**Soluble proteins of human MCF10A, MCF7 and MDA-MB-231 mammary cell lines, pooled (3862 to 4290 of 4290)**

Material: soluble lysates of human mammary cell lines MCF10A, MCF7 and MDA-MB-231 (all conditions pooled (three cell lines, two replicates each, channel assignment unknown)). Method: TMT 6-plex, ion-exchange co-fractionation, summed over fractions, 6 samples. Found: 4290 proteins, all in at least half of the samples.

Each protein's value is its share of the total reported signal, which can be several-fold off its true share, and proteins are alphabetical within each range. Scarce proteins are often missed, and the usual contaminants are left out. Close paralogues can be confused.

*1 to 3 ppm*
ABHD11 [Q8NFV4]
ABL2 [P42684]
ADAT2 [Q7Z6V5]
ADPRH [P54922]
AGPS [O00116]
ALKBH2 [Q6NS38]
ALOX15B [O15296]
ANAPC10 [Q9UM13]
ANKRD17 [O75179]
ANKRD39 [Q53RE8]
APAF1 [O14727]
APMAP [Q9HDC9]
APPBP2 [Q92624]
ARF4 [P18085]
ARHGAP21 [Q5T5U3]
ARID4A [P29374]
ARRDC1 [Q8N5I2]
ATN1 [P54259]
ATP6V1B1 [P15313]
AZGP1 [P25311]
BACC1 [Q8IXM2]
BIN3 [Q9NQY0]
BLOC1S6 [Q9UL45]
BRCA2 [P51587]
BRD7 [Q9NPI1]
CASKIN2 [Q8WXE0]
CCDC171 [Q6TFL3]
CCN1 [O00622]
CCND3 [P30281]
CDC34 [P49427]
CDC37L1 [Q7L3B6]
CDCA3 [Q99618]
CDK5 [Q00535]
CEBPD [P49716]
CEP55 [Q53EZ4]
CHAF1B [Q13112]
CHD2 [O14647]
CHMP7 [Q8WUX9]
CKAP4 [Q07065]
CLIC2 [O15247]
CLSPN [Q9HAW4]
COMMD3 [Q9UBI1]
COMMD4 [Q9H0A8]
COPS8 [Q99627]
CORO2A [Q92828]
CSNK1D/CSNK1E [P48730]
CXXC5 [Q7LFL8]
DBN1 [Q16643]
DCAF15 [Q66K64]
DCUN1D4 [Q92564]
DDX49 [Q9Y6V7]
DEF6 [Q9H4E7]
DENND6A [Q8IWF6]
DGKZ [Q13574]
DIMT1 [Q9UNQ2]
DNAJC6 [O75061]
DNMBP [Q6XZF7]
DOCK9 [Q9BZ29]
DOP1B [Q9Y3R5]
DUSP12 [Q9UNI6]
E2F4 [Q16254]
E2F8 [A0AVK6]
ECT2 [Q9H8V3]
EEF2KMT [Q96G04]
EEIG1 [Q5T9C2]
EFHD1 [Q9BUP0]
EPB41L3 [Q9Y2J2]
EPHA1 [P21709]
EPHB3 [P54753]
EPHX1 [P07099]
FAM185A [Q8N0U4]
FAM76B [Q5HYJ3]
FANCD2 [Q9BXW9]
FASTKD5 [Q7L8L6]
FBXL18 [Q96ME1]
FBXO38 [Q6PIJ6]
FN1 [P02751]
FOXP1 [Q9H334]
GCC1 [Q96CN9]
GDPGP1 [Q6ZNW5]
GGACT [Q9BVM4]
GK3/GK [Q14409]
GOLGA2 [Q08379]
GOLGA5 [Q8TBA6]
GPATCH11 [Q8N954]
GPS2 [Q13227]
GSE1 [Q14687]
GSTA1/GSTA2 [P08263]
GSTT1 [P30711]
GXYLT1 [Q4G148]
HDAC4 [P56524]
HDAC8 [Q9BY41]
HDHD3 [Q9BSH5]
HEATR5B [Q9P2D3]
HECTD3 [Q5T447]
HTRA2 [O43464]
HYKK [A2RU49]
IFIH1 [Q9BYX4]
IFT74 [Q96LB3]
IFT88 [Q13099]
IL1RN [P18510]
INO80C [Q6PI98]
INTS12 [Q96CB8]
INTS2 [Q9H0H0]
ITFG2 [Q969R8]
KBTBD6 [Q86V97]
KCMF1 [Q9P0J7]
KCNAB2/KCNAB1 [Q13303]
KCTD3 [Q9Y597]
KDM3A [Q9Y4C1]
KGD4 [P82909]
KIAA0513 [O60268]
KLF16 [Q9BXK1]
KMT2D [O14686]
LENG1 [Q96BZ8]
LGALSL [Q3ZCW2]
LIG4 [P49917]
LONRF2 [Q1L5Z9]
LRRC20 [Q8TCA0]
LRRC41 [Q15345]
LYN [P07948]
MALT1 [Q9UDY8]
MAP2K5 [Q13163]
MAP2K7 [O14733]
MBNL3 [Q9NUK0]
MED23 [Q9ULK4]
MEF2D [Q14814]
MEIS3P1/MEIS3P2/MEIS3 [A6NDR6]
METAP1D [Q6UB28]
MID1 [O15344]
MOB1B [Q7L9L4]
MRGBP [Q9NV56]
MRPL16 [Q9NX20]
MTHFR [P42898]
MYBBP1A [Q9BQG0]
MYBL2 [P10244]
MYO5B/MYO5C [Q9ULV0]
NAA16 [Q6N069]
NAV1 [Q8NEY1]
NAXD [Q8IW45]
NCOA2 [Q15596]
NCSTN [Q92542]
NDUFA2 [O43678]
NDUFS6 [O75380]
NFATC2 [Q13469]
NFRKB [Q6P4R8]
NHSL3 [Q9P206]
NIBAN1 [Q9BZQ8]
NIPBL [Q6KC79]
NR2C1 [P13056]
NSDHL [Q15738]
NSL1 [Q96IY1]
NTPCR [Q9BSD7]
NUDT7 [P0C024]
NUMBL [Q9Y6R0]
ORC6 [Q9Y5N6]
OSCP1 [Q8WVF1]
PACS2 [Q86VP3]
PCLO [Q9Y6V0]
PCP4 [P48539]
PDE1C [Q14123]
PDK3 [Q15120]
PHF21A [Q96BD5]
PHF3 [Q92576]
PHYHD1 [Q5SRE7]
PIAS4 [Q8N2W9]
PIK3R2 [O00459]
PLCB1 [Q9NQ66]
PLCD1 [P51178]
PMS2 [P54278]
PNISR [Q8TF01]
POF1B [Q8WVV4]
POGK [Q9P215]
POLG [P54098]
POLR2K [P53803]
PPP1R12B [O60237]
PPP1R14B [Q96C90]
PPP1R9B [Q96SB3]
PRDM10 [Q9NQV6]
PRR15L [Q9BU68]
PTGR3 [Q8N4Q0]
PTPRK [Q15262]
QSER1 [Q2KHR3]
R3HDM1 [Q15032]
RAB28 [P51157]
RAB3IP [Q96QF0]
RAB4A [P20338]
RAD51 [Q06609]
RAD54L2 [Q9Y4B4]
RBM33 [Q96EV2]
RBM5 [P52756]
RBM7 [Q9Y580]
RCC1L [Q96I51]
REPS2 [Q8NFH8]
RFC3 [P40938]
RFC5 [P40937]
RMI1 [Q9H9A7]
RNF10 [Q8N5U6]
RNF31 [Q96EP0]
RPP25 [Q9BUL9]
RPP38 [P78345]
RPS17 [P08708]
RPS6KA4 [O75676]
RPS6KA5 [O75582]
RTRAF [Q9Y224]
SASH1 [O94885]
SCAF11 [Q99590]
SCD [O00767]
SDAD1 [Q9NVU7]
SEC22B [O75396]
SELENOO [Q9BVL4]
SESTD1 [Q86VW0]
SETD1A [O15047]
SETD2 [Q9BYW2]
SFRP1 [Q8N474]
SH3D19 [Q5HYK7]
SLAIN2 [Q9P270]
SMPDL3B [Q92485]
SNX29/SNX29P2 [Q8TEQ0]
SNX8 [Q9Y5X2]
SP100 [P23497]
SPATA20 [Q8TB22]
SPTBN2 [O15020]
SRP54 [P61011]
STAG1 [Q8WVM7]
STBD1 [O95210]
STK32C [Q86UX6]
STX7 [O15400]
SURF2 [Q15527]
SUZ12 [Q15022]
TACC3 [Q9Y6A5]
TACSTD2 [P09758]
TAF4 [O00268]
TAF6 [P49848]
TARS3 [A2RTX5]
TBL1X/TBL1Y [O60907]
TDP2 [O95551]
TFF1 [P04155]
TFIP11 [Q9UBB9]
TLK1 [Q9UKI8]
TNIP1 [Q15025]
TOR1B [O14657]
TRA2A [Q13595]
TRAPPC11 [Q7Z392]
TRAPPC8 [Q9Y2L5]
TRIM44 [Q96DX7]
TRIOBP [Q9H2D6]
TTC33 [Q6PID6]
TTC7A [Q9ULT0]
TUT7 [Q5VYS8]
UBASH3B [Q8TF42]
UBR3 [Q6ZT12]
UCK1 [Q9HA47]
UIMC1 [Q96RL1]
UTP14A [Q9BVJ6]
VMA12 [Q8N511]
XRCC2 [O43543]
YOD1 [Q5VVQ6]
ZDHHC5 [Q9C0B5]
ZFHX3 [Q15911]
ZGPAT [Q8N5A5]
ZNF768 [Q9H5H4]
ZNHIT3 [Q15649]

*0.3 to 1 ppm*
ABRACL [Q9P1F3]
AKTIP [Q9H8T0]
ALKBH6 [Q3KRA9]
ANGEL2 [Q5VTE6]
AP3B2 [Q13367]
APBB1IP [Q7Z5R6]
ARG1 [P05089]
ARHGAP45 [Q92619]
ARHGEF11 [O15085]
ASXL2 [Q76L83]
ATG13 [O75143]
ATG4B [Q9Y4P1]
ATL2 [Q8NHH9]
ATXN1 [P54253]
BCAP29 [Q9UHQ4]
BIRC2 [Q13490]
C1D [Q13901]
C6orf132 [Q5T0Z8]
CADM4 [Q8NFZ8]
CAPS [Q13938]
CDH13 [P55290]
CDKN1B [P46527]
CHCHD4 [Q8N4Q1]
CHTF18 [Q8WVB6]
COL9A2 [Q14055]
CRADD [P78560]
CRY1 [Q16526]
CTU2 [Q2VPK5]
DCAF16 [Q9NXF7]
DCP1B [Q8IZD4]
DDRGK1 [Q96HY6]
DSN1 [Q9H410]
DYM [Q7RTS9]
EEF1AKMT1 [Q8WVE0]
FAM169A [Q9Y6X4]
FAM3C [Q92520]
FAM83G [A6ND36]
FARP2 [O94887]
FOXJ3 [Q9UPW0]
GAMT [Q14353]
GIGYF1 [O75420]
GNAI1/GNAI3/GNAI2 [P63096]
GPD1 [P21695]
GSTM2 [P28161]
HEMK2 [Q9Y5N5]
HPDL [Q96IR7]
IFT172 [Q9UG01]
IGBP1 [P78318]
IGFBP2 [P18065]
IPMK [Q8NFU5]
IRF9 [Q00978]
KIF13A [Q9H1H9]
KPTN [Q9Y664]
LDB1 [Q86U70]
LETM1 [O95202]
LOXL2 [Q9Y4K0]
MACROD2 [A1Z1Q3]
MAF1 [Q9H063]
MAGI3 [Q5TCQ9]
MAP3K2 [Q9Y2U5]
MAPDA [Q6DHV7]
MARF1 [Q9Y4F3]
MCAT [Q8IVS2]
MED1 [Q15648]
METTL26 [Q96S19]
MGA [Q8IWI9]
MIA3 [Q5JRA6]
MICB [Q29980]
MPPED2 [Q15777]
MRTFA [Q969V6]
MTERF4 [Q7Z6M4]
MTFR1 [Q15390]
MYOF [Q9NZM1]
NBDY [A0A0U1RRE5]
NCOA7 [Q8NI08]
NDUFAF2 [Q8N183]
NDUFV2 [P19404]
NEO1 [Q92859]
NOB1 [Q9ULX3]
NOL11 [Q9H8H0]
NTAQ1 [Q96HA8]
NUP35 [Q8NFH5]
ORC3 [Q9UBD5]
PARP14 [Q460N5]
PCDHAC2 [Q9Y5I4]
PCYOX1 [Q9UHG3]
PDLIM3 [Q53GG5]
PGM5 [Q15124]
PHC3 [Q8NDX5]
PIK3C2B [O00750]
PLA2G15 [Q8NCC3]
PLA2G4A [P47712]
PLCXD3 [Q63HM9]
POLE2 [P56282]
POLR3H [Q9Y535]
PPIAL4A [Q9Y536]
PPP1R13B [Q96KQ4]
PPP3CB [P16298]
PPP3R1 [P63098]
PRR36 [Q9H6K5]
RAC2 [P15153]
RAI1 [Q7Z5J4]
RBM24/RBM38 [Q9BX46]
RBP1 [P09455]
RFESD [Q8TAC1]
RIOK3 [O14730]
RNASEH1 [O60930]
RPE [Q96AT9]
RPL8 [P62917]
RPS5 [P46782]
RRP1 [P56182]
SAMD12 [Q8N8I0]
SEPSECS [Q9HD40]
SH3BGR [P55822]
SORBS2 [O94875]
SPIRE1 [Q08AE8]
STARD5 [Q9NSY2]
STK17B [O94768]
STXBP4 [Q6ZWJ1]
STYX [Q8WUJ0]
SYNM [O15061]
TAOK1 [Q7L7X3]
TASOR [Q9UK61]
TCF3 [P15923]
THOC1 [Q96FV9]
TPGS2 [Q68CL5]
TPPP [O94811]
TSTD1 [Q8NFU3]
TUFT1 [Q9NNX1]
TUT1 [Q9H6E5]
UBE2D2/UBE2D3 [P62837]
UBE2J1 [Q9Y385]
UBE2J2 [Q8N2K1]
UNK [Q9C0B0]
UPF3A [Q9H1J1]
USP34 [Q70CQ2]
UTP3 [Q9NQZ2]
VPS51 [Q9UID3]
WDR13 [Q9H1Z4]
WTAP [Q15007]
WWC1 [Q8IX03]
YAF2 [Q8IY57]
YAP1 [P46937]
ZNF131 [P52739]
ZNF428 [Q96B54]
ZNF703 [Q9H7S9]

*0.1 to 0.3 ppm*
C2CD5 [Q86YS7]
EGFR [P00533]
GMIP [Q9P107]
GOLGB1 [Q14789]
LRRC58 [Q96CX6]
MARS2 [Q96GW9]
MRPL41 [Q8IXM3]
PIP5K1A [Q99755]
PKIB [Q9C010]
RALGPS2 [Q86X27]
RGS3 [P49796]
RPAP1 [Q9BWH6]
SALL2 [Q9Y467]
STX4 [Q12846]
TAF5 [Q15542]
URI1 [O94763]

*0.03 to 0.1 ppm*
C12orf57 [Q99622]
RMI2 [Q96E14]
SMG5 [Q9UPR3]

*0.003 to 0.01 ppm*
KDM6A [O15550]